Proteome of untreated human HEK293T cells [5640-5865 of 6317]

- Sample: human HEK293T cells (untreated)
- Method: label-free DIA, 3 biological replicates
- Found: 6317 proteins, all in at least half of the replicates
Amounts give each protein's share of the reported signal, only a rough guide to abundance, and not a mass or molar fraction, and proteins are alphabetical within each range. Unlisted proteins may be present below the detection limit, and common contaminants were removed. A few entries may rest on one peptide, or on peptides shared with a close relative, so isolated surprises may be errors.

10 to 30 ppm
- ACSS1
- ACTR5
- ADAM15
- ADAT2
- AFTPH
- AGAP3
- AIF1L
- AJUBA
- AKAP13
- ANK2
- ANKRD11
- ANTXR1
- APBB1
- ARHGAP18
- ARHGAP35
- ARHGEF18
- ARHGEF5
- ARID1B
- ATF6B
- ATF7
- ATG2A
- BCAR1
- BIN3
- BLOC1S4
- BLTP3B
- BRPF1
- BRPF3
- BTBD10
- BUB1B
- C1GALT1C1
- C2CD4C
- CABIN1
- CCDC106
- CCDC82
- CCNYL1
- CD151
- CDCA7L
- CDK8/CDK19
- CDYL
- CENPE
- CENPU
- CEP76
- CEP78
- CFAP36
- CLCC1
- CNOT11
- COBL
- CRIP2
- CROCC
- CUSTOS
- DAPK1
- DDX11
- DHDDS
- DHX35
- DNA2
- DOCK9
- DOP1A
- DPP8
- DPY19L1
- DSC2
- DSN1
- DTD1
- DUSP11
- DYNC2LI1
- EFR3B
- EIF2AK3
- EIF4E3
- ELL
- EML1
- EMSY
- ENTR1
- EPS15L1
- EZH2
- FADS3
- FAM221A
- FARP2
- FBXL15
- FLRT2
- FOSL2
- FRMD8
- FSAF1
- FTH1
- FTSJ1
- GAN
- GCC2
- GON4L/YY1AP1
- GPR107
- GRPEL2
- GSTM3
- GXYLT1
- H1-0
- HERPUD2
- HOOK1
- IER3IP1
- INF2
- INTS6
- IRF7
- IRS2
- IVNS1ABP
- JCAD
- JMJD1C
- JMJD7
- KAT6A
- KIF3B
- KSR1
- KXD1
- LIN37
- LIN9
- LIPE
- LRATD2
- LSR
- MACO1
- MAGED4
- MAZ
- MCM10
- MCRS1
- MCTS2
- MECP2
- METTL15
- MFSD8
- MIB1
- MIEF2
- MIEN1
- MOCS3
- MSL1
- MT-ND5
- MT1X
- MUL1
- MYCBP2
- NADK
- NCKIPSD
- NEFL
- NIN
- NIPA1
- NMI
- NPC2
- NTAN1
- NUDT1
- OAZ1
- OIP5
- OSGEPL1
- PAM16
- PAWR
- PCNX3
- PDLIM2
- PEDS1-UBE2V1
- PEX6
- PGBD5
- PHLDB2
- PITX3/PITX1/PITX2
- PLEKHA7
- PMM1
- PPP2R2D
- PPP3CB
- PRUNE1
- PYURF
- RAD17
- RAD51AP1
- RALGAPB
- RIPK1
- RIPK2
- RNF14
- RNF167
- RPS6KA5
- RPS6KA6
- RTN1
- SAC3D1
- SEC14L1
- SELENBP1
- SETMAR
- SH2B1
- SH2D4A
- SH3BGRL2
- SIPA1
- SIVA1
- SKA3
- SLC16A1
- SLC25A20
- SLC27A3
- SLU7
- SMAD1
- SMARCAL1
- SRSF8
- STAG1
- STK10
- SULT1A3/SULT1A4
- TAF6
- TANC1
- TBC1D10A
- TBC1D8B
- TCF19
- TDRD7
- TFAP4
- TMEM179B
- TMEM41B
- TNRC6A
- TONSL
- TOP3B
- TRADD
- TRIM2
- TRIM27
- TRMT10A
- TRNT1
- TSEN15
- TSPAN13
- TSPAN4
- TTC27
- TXNL4B
- UBE2B
- UBE2E3
- UEVLD
- ULK1
- UNC50
- UNK
- USP33
- UST
- VHL
- VPS13D
- WDR81
- WDSUB1
- ZCRB1
- ZMAT5
- ZMYM2
- ZNF516
- ZNF592
- ZNF740